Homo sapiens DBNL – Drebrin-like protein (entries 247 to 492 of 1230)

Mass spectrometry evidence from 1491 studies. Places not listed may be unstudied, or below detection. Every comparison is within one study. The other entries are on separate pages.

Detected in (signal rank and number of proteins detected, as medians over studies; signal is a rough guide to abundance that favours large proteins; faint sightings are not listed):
- cholangiocytes [rank 1000 of 7500 (1 study)]
- SW480 and SW620 cells [rank 720 of 3700 (1 study)]
- honeycomb cyst airway [rank 710 of 3500 (1 study)]
- Flp-In T-REx 293 cells [rank 1100 of 8300 (1 study)]
- MDA-MB-468 cells [rank 900 of 5600 (5 studies, 700 to 1200)]
- urothelial tumor cells [rank 740 of 3700 (1 study)]
- cancer cell lines [rank 1000 of 6900 (2 studies, 930 to 1100)]
- Caki-1 cells [rank 640 of 2800 (2 studies, 540 to 740)]
- peripheral blood AML blasts [rank 900 of 5500 (1 study)]
- U-87 MG cells [rank 1000 of 7400 (3 studies, 700 to 1600)]
- meibomian gland carcinoma cells [rank 750 of 3800 (1 study)]
- GAMG cells [rank 1000 of 7000 (2 studies, 700 to 1300)]
- NCH82 cells [rank 620 of 2600 (1 study)]
- telencephalic organoids [rank 940 of 5900 (1 study)]
- A549 cells (Homo sapiens with Simian adenovirus Y25 with Severe acute respiratory syndrome coronavirus 2) [rank 980 of 6400 (1 study)]
- H4 cells [rank 880 of 5100 (1 study)]
- hCMEC/D3 cells [rank 910 of 5500 (2 studies, 710 to 1100)]
- AC16 cells [rank 990 of 6500 (2 studies, 920 to 1100)]
- kidney tubular epithelial cells [rank 1200 of 9200 (1 study)]
- mesenchymal stem cells [rank 850 of 4800 (4 studies, 450 to 1700)]
- Caki-2 cells [rank 700 of 3300 (1 study)]
- ALL-SIL cells [rank 710 of 3300 (1 study)]
- MelJuSo cells [rank 880 of 5000 (2 studies, 670 to 1100)]
- H226 cells [rank 690 of 3100 (1 study)]
- ovarian tumor [rank 1100 of 7300 (3 studies, 560 to 1800)]
- urothelial cells [rank 1100 of 7500 (1 study)]
- A375R cells [rank 930 of 5600 (1 study)]
- neural progenitor cells [rank 950 of 5700 (5 studies, 690 to 2600)]
- frontal lobe [rank 680 of 3000 (1 study)]
- acute myeloid leukemia cells [rank 820 of 4300 (1 study)]
- glioma stem cells [rank 1100 of 7000 (3 studies, 790 to 1400)]
- blood serum [rank 460 of 1300 (1 study)]
- RERF-LC-KJ cells [rank 720 of 3300 (1 study)]
- HUVEC [rank 980 of 6000 (7 studies, 330 to 1100)]
- keratinocytes [rank 800 of 4100 (6 studies, 410 to 830)]
- C-28/I2 cells [rank 780 of 3800 (1 study)]
- amygdala [rank 520 of 1700 (1 study)]
- Calu-3 cells [rank 1100 of 7400 (2 studies, 920 to 1300)]
- HT-29 cells [rank 1100 of 7100 (6 studies, 900 to 2300)]
- ACHN cells [rank 740 of 3400 (1 study)]
- HEK293 Flp-In cells [rank 1200 of 8400 (1 study)]
- Flp-In 293 cells [rank 1100 of 7700 (1 study)]
- tonsil [rank 760 of 3600 (2 studies, 260 to 1300)]
- SK-MEL-239 cells [rank 880 of 4700 (1 study)]
- urothelial cells (Homo sapiens with BK polyomavirus) [rank 1100 of 7500 (1 study)]
- urothelial tumoroids [rank 790 of 3800 (1 study)]
- LGG275 astrocytoma cells [rank 930 of 5300 (1 study)]
- HMEC-1 cells [rank 740 of 3300 (1 study)]
- PNT1A cells [rank 940 of 5300 (1 study)]
- BT40 cells [rank 880 of 4600 (1 study)]
- iPSC-derived dopaminergic neurons [rank 1200 of 8800 (1 study)]
- astrocytes (Homo sapiens with Severe acute respiratory syndrome coronavirus 2) [rank 970 of 5600 (1 study)]
- induced neurons [rank 990 of 5900 (5 studies, 560 to 2400)]
- skin tumor [rank 1000 of 6500 (1 study)]
- MCF7-TR cells [rank 730 of 3100 (1 study)]
- SK-MEL-2 cells [rank 1100 of 6600 (1 study)]
- SK-BR-3 cells [rank 980 of 5600 (3 studies, 250 to 1100)]
- LS1034 cells [rank 1200 of 7900 (1 study)]
- SUM159PT cells [rank 980 of 5600 (6 studies, 760 to 1300)]
- iPSC-derived neural cells [rank 1200 of 8300 (1 study)]
- liver sinusoidal endothelial cells [rank 1100 of 6800 (1 study)]
- MKN cells [rank 620 of 2200 (1 study)]
- hippocampal graft (Homo sapiens with Mus musculus) [rank 1100 of 7600 (1 study)]
- breast tumor [rank 750 of 3200 (9 studies, middle half 650 to 1000)]
- pleura [rank 980 of 5500 (1 study)]
- temporal cortex [rank 920 of 4800 (2 studies, 890 to 940)]
- prostate cancer organoids [rank 1100 of 7100 (1 study)]
- RPTEC/TERT1 cells [rank 760 of 3300 (2 studies, 680 to 850)]
- Huh7 cells (Homo sapiens with MERS coronavirus) [rank 1100 of 6900 (1 study)]
- bronchoalveolar lavage fluid [rank 570 of 1800 (5 studies, 410 to 630)]
- differentiated SH-SY5Y cells [rank 480 of 1300 (1 study)]
- Caco-2 cells (Homo sapiens with Severe acute respiratory syndrome coronavirus 2) [rank 940 of 5100 (4 studies, 550 to 1100)]
- gingiva [rank 500 of 1400 (1 study)]
- A2780 cells [rank 1000 of 6100 (4 studies, 560 to 1300)]
- BxPC-3 cells [rank 770 of 3300 (3 studies, 770 to 1000)]
- brain [rank 910 of 4700 (5 studies, 740 to 1200)]
- Merkel cell carcinoma xenograft tumor (Homo sapiens with Mus musculus) [rank 1400 of 11000 (1 study)]
- paraganglioma [rank 780 of 3500 (1 study)]
- HFF-1 cells [rank 910 of 4700 (4 studies, 850 to 1400)]
- cardiac fibroblasts [rank 750 of 3200 (2 studies, 720 to 790)]
- tear fluid [rank 690 of 2700 (6 studies, 280 to 870)]
- iPSC-derived midbrain progenitor cells [rank 1100 of 6700 (1 study)]
- H1975 cells [rank 730 of 3000 (1 study)]
- HFFF-TERT fibroblasts [rank 1100 of 6900 (2 studies, 980 to 1200)]
- cytotrophoblast progenitor cells [rank 720 of 2900 (1 study)]
- bone marrow mesenchymal stromal cells [rank 930 of 4800 (2 studies, 590 to 1300)]
- dermal microvascular endothelial cells [rank 1100 of 6700 (2 studies, 1000 to 1200)]
- LOUCY cells [rank 810 of 3600 (1 study)]
- CD4+ CAR-T cells [rank 960 of 5100 (1 study)]
- Ewing sarcoma cells [rank 1100 of 7300 (1 study)]
- KG-1 cells [rank 1000 of 6000 (1 study)]
- P12-ICHIKAWA cells [rank 770 of 3300 (1 study)]
- medulloblastoma tumor [rank 1200 of 8300 (1 study)]
- SW480 cells [rank 1100 of 6500 (9 studies, middle half 1000 to 1300)]
- iPSC-derived midbrain dopaminergic neurons [rank 1100 of 6800 (2 studies, 1000 to 1200)]
- ERα-CALUX cells [rank 930 of 4700 (1 study)]
- HFFF-TERT fibroblasts (Homo sapiens with Vaccinia virus) [rank 1100 of 6900 (2 studies, 940 to 1300)]
- CCRF-CEM cells [rank 820 of 3600 (1 study)]
- circulating osteoprogenitor cells [rank 720 of 2900 (1 study)]
- podocytes [rank 700 of 2700 (2 studies, 640 to 750)]
- BT-474 cells [rank 1000 of 5800 (4 studies, 660 to 1500)]
- reticulocytes [rank 460 of 1200 (1 study)]
- medulloblastoma [rank 1200 of 7700 (2 studies)]
- PLB-985 cells [rank 1000 of 5900 (1 study)]
- mammary epithelial and breast cancer cell lines [rank 890 of 4300 (1 study)]
- NCI-H929 cells [rank 1300 of 8500 (1 study)]
- melanoma [rank 1200 of 7300 (3 studies, 780 to 1200)]
- SUIT-2.028 cells [rank 570 of 1700 (1 study)]
- iPSC-derived neurons [rank 1100 of 6800 (6 studies, 780 to 2200)]
- PEER cells [rank 800 of 3400 (1 study)]
- dermal fibroblasts [rank 1000 of 5300 (10 studies, middle half 750 to 1400)]
- iPSC-derived neuronal cells [rank 1200 of 7600 (1 study)]
- bone marrow [rank 850 of 3800 (2 studies, 730 to 980)]
- foreskin fibroblasts [rank 750 of 3000 (3 studies, 640 to 1100)]
- red blood cells [rank 340 of 620 (4 studies, 220 to 400)]
- H292 cells [rank 560 of 1700 (1 study)]
- kidney tubulointerstitium [rank 1100 of 6800 (1 study)]
- outer annulus fibrosus [rank 540 of 1500 (1 study)]
- RPMI-8226 cells [rank 970 of 4900 (3 studies, 740 to 2700)]
- TEX cells [rank 1100 of 6800 (1 study)]
- T47D cells [rank 910 of 4300 (8 studies, middle half 770 to 1000)]
- ME-1 cells [rank 1100 of 5800 (1 study)]
- inner annulus fibrosus [rank 440 of 970 (1 study)]
- HSB-2 cells [rank 810 of 3300 (1 study)]
- brain organoids (Homo sapiens with Oropouche virus) [rank 1000 of 5200 (1 study)]
- tumor-associated macrophages [rank 960 of 4700 (2 studies, 540 to 1400)]
- DKFZ-BT40 cells [rank 1100 of 5600 (1 study)]
- SK-N-BE(2) cells [rank 1100 of 6600 (2 studies, 480 to 1800)]
- lentoid bodies [rank 1300 of 8700 (1 study)]
- granulosa cells [rank 900 of 4000 (4 studies, 720 to 1100)]
- RPE1 cells [rank 780 of 3000 (5 studies, 490 to 1400)]
- NCI-H1568 cells [rank 1200 of 7200 (1 study)]
- endothelial colony forming cells [rank 1300 of 8300 (1 study)]
- nasal epithelium ALI culture [rank 940 of 4300 (1 study)]
- lymph node perfusate [rank 550 of 1500 (1 study)]
- PSN1 cells [rank 1400 of 8900 (1 study)]
- RKO cells [rank 1100 of 5600 (8 studies, middle half 870 to 1100)]
- middle temporal gyrus [rank 820 of 3200 (1 study)]
- A375 cells [rank 1100 of 5800 (15 studies, middle half 850 to 1200)]
- SUP-T1 cells [rank 750 of 2700 (2 studies, 670 to 820)]
- colon [rank 950 of 4300 (8 studies, middle half 810 to 1100)]
- ileum [rank 860 of 3500 (1 study)]
- MDA-MB-415 cells [rank 920 of 4000 (1 study)]
- renal proximal tubular epithelial cells [rank 1300 of 7500 (1 study)]
- trophectoderm stem cells [rank 790 of 3000 (1 study)]
- MRC-5 cells [rank 860 of 3500 (3 studies, 840 to 1100)]
- nasal epithelium ALI culture (Homo sapiens with Severe acute respiratory syndrome coronavirus 2) [rank 950 of 4300 (1 study)]
- alveoli [rank 540 of 1400 (1 study)]
- Burkitt lymphoma tumor [rank 1000 of 4900 (1 study)]
- cultured cancer cells [rank 1300 of 8300 (1 study)]
- NT2 cells [rank 1100 of 6100 (2 studies, 760 to 1500)]
- NB1 cells [rank 1300 of 8300 (2 studies, 1200 to 1500)]
- T-REx-293 cells [rank 1200 of 7100 (2 studies, 1000 to 1400)]
- gastric cancer cell lines [rank 1300 of 7500 (1 study)]
- brain microvascular endothelial cells [rank 1000 of 4900 (5 studies, 710 to 1100)]
- LNCaP AI cells [rank 1200 of 6700 (1 study)]
- OV81.2 cells [rank 1200 of 7200 (1 study)]
- bone marrow stromal cells [rank 780 of 2800 (2 studies, 250 to 1300)]
- astrocytes (Homo sapiens with Human immunodeficiency virus 1 with Severe acute respiratory syndrome coronavirus 2) [rank 1100 of 5600 (1 study)]
- NLF cells [rank 880 of 3600 (1 study)]
- brainstem organoids [rank 800 of 3000 (1 study)]
- endometrium [rank 920 of 4000 (1 study)]
- skin [rank 790 of 2900 (13 studies, middle half 660 to 860)]
- renal proximal tubular epithelial cells (Homo sapiens with BK polyomavirus) [rank 1300 of 7500 (1 study)]
- HFFF2 cells (Homo sapiens with Human betaherpesvirus 5) [rank 1200 of 6800 (1 study)]
- OCI-AML3 cells [rank 970 of 4300 (3 studies, 590 to 2400)]
- cerebral cortex [rank 1100 of 5500 (5 studies, 730 to 2100)]
- nasal secretions [rank 550 of 1400 (1 study)]
- breast [rank 760 of 2600 (5 studies, 620 to 1200)]
- ES-2 cells [rank 1000 of 4800 (1 study)]
- DAOY cells [rank 1100 of 5900 (2 studies, 870 to 1400)]
- distal colon [rank 590 of 1600 (1 study)]
- colon mucosa [rank 910 of 3700 (4 studies, 710 to 1100)]
- ovarian carcinoma [rank 990 of 4400 (1 study)]
- epidermis [rank 680 of 2100 (4 studies, 460 to 1800)]
- choroid plexus organoids [rank 1200 of 6300 (1 study)]
- NUGC cells [rank 710 of 2200 (1 study)]
- CD34+ bone marrow cells [rank 960 of 4100 (1 study)]
- epidermal keratinocytes [rank 810 of 2900 (3 studies, 440 to 1400)]
- stem cell-derived islets [rank 1000 of 4700 (1 study)]
- SET-2 cells [rank 1200 of 5900 (1 study)]
- SeAx cells [rank 890 of 3500 (1 study)]
- 293T cells (Homo sapiens with Severe acute respiratory syndrome coronavirus 2) [rank 1300 of 7600 (1 study)]
- proximal colon [rank 600 of 1600 (1 study)]
- small airway [rank 780 of 2600 (1 study)]
- testicular peritubular cells [rank 770 of 2600 (2 studies, 440 to 1100)]
- astrocytes [rank 970 of 4000 (3 studies, 720 to 1000)]
- sensorimotor cortex [rank 870 of 3200 (1 study)]
- iPSC-derived astrocytes [rank 1300 of 6800 (4 studies, 740 to 4100)]
- bone marrow stromal stem cells [rank 940 of 3700 (1 study)]
- Huh7 cells (Homo sapiens with Severe acute respiratory syndrome coronavirus 2) [rank 1200 of 5900 (2 studies, 760 to 1600)]
- SQ20B cells [rank 880 of 3200 (1 study)]
- HFF-1 cells (Homo sapiens with Human betaherpesvirus 5) [rank 1100 of 5100 (1 study)]
- kidney organoids [rank 960 of 3800 (2 studies, 690 to 1200)]
- BT-20 cells [rank 1200 of 6000 (2 studies, 950 to 1500)]
- macrophages [rank 930 of 3600 (2 studies, 520 to 1300)]
- VCaP cells [rank 1200 of 6300 (2 studies, 990 to 1500)]
- A549 cells [rank 1200 of 6200 (31 studies, middle half 1000 to 1500)]
- hematopoietic stem cells [rank 920 of 3500 (1 study)]
- upper respiratory tract swabs (Homo sapiens with Severe acute respiratory syndrome coronavirus 2) [rank 540 of 1200 (1 study)]
- A1847 cells [rank 1000 of 4400 (1 study)]
- sputum [rank 670 of 1800 (3 studies, 390 to 1000)]
- Expi293F cells [rank 920 of 3400 (1 study)]
- hepatic stellate cells [rank 1300 of 6400 (1 study)]
- colorectal tumor [rank 1000 of 4000 (5 studies, 690 to 4100)]
- fibroblasts (Homo sapiens with human cytomegalovirus) [rank 1300 of 6600 (1 study)]
- pancreatic tumor stroma [rank 700 of 1900 (1 study)]
- vertebral bone marrow [rank 440 of 760 (1 study)]
- SW48 cells [rank 930 of 3400 (1 study)]
- THP-1 macrophages (Homo sapiens with Vaccinia virus) [rank 1400 of 7200 (1 study)]
- HPB-ALL cells [rank 910 of 3200 (1 study)]
- RD cells [rank 1400 of 7700 (2 studies, 1300 to 1500)]
- OVCAR-3 cells [rank 1400 of 7300 (3 studies, 970 to 2700)]
- glioblastoma [rank 940 of 3400 (8 studies, middle half 710 to 1600)]
- QBI-293 cells [rank 1300 of 7000 (1 study)]
- Caco-2 cells [rank 1100 of 4900 (6 studies, 830 to 1300)]
- pancreatic tumor epithelium [rank 910 of 3200 (1 study)]
- CHME3 cells [rank 990 of 3800 (1 study)]
- K029A cells [rank 1300 of 6600 (1 study)]
- LPS141 cells [rank 1300 of 6600 (1 study)]
- AMO-1 cells [rank 1000 of 3900 (2 studies, 920 to 1100)]
- cortical neurons [rank 750 of 2200 (1 study)]
- pancreatic duct-like organoids [rank 1200 of 5200 (2 studies, 770 to 1600)]
- A549 cells (Homo sapiens with Human adenovirus C serotype 5) [rank 1200 of 5600 (1 study)]
- JSQ-3 cells [rank 930 of 3300 (1 study)]
- 1321N1 cells [rank 1700 of 11000 (1 study)]
- bone marrow reticulocytes [rank 680 of 1700 (1 study)]
- osteoblasts [rank 1400 of 7100 (1 study)]
- KBM-7 cells [rank 1400 of 7500 (1 study)]
- naive pluripotent stem cells [rank 1100 of 4300 (1 study)]
- HFF-1 cells (Homo sapiens with Monkeypox virus) [rank 900 of 3000 (1 study)]
- low-grade serous ovarian cancer cells [rank 960 of 3400 (1 study)]
- Ramos cells [rank 1100 of 4500 (5 studies, 700 to 1500)]
- T-ALL cells [rank 1100 of 4800 (2 studies, 1100 to 1200)]
- A549-ACE2 cells (Homo sapiens with Severe acute respiratory syndrome coronavirus 2) [rank 1200 of 5700 (3 studies, 1000 to 1300)]
- medulla-derived Silk-Ovarioids [rank 400 of 580 (1 study)]
- MRC-5 cells (Homo sapiens with Simian adenovirus Y25 with Severe acute respiratory syndrome coronavirus 2) [rank 1300 of 5900 (1 study)]
- MKN45 cells [rank 820 of 2400 (1 study)]
- neural stem cells [rank 1500 of 8400 (2 studies, 1500 to 1600)]
- 22Rv1 cells [rank 1200 of 5000 (8 studies, middle half 920 to 1500)]
- 1BR3-hTERT cells [rank 1400 of 7400 (1 study)]
- differentiated neural progenitor cells [rank 1300 of 5900 (1 study)]
- HCC1937 cells [rank 1100 of 4100 (1 study)]
- U937 cells [rank 1300 of 5800 (5 studies, 720 to 1800)]
- Hs 766T cells [rank 820 of 2400 (2 studies, 730 to 900)]
- MDA-MB-231 cells [rank 1100 of 4300 (38 studies, middle half 880 to 1500)]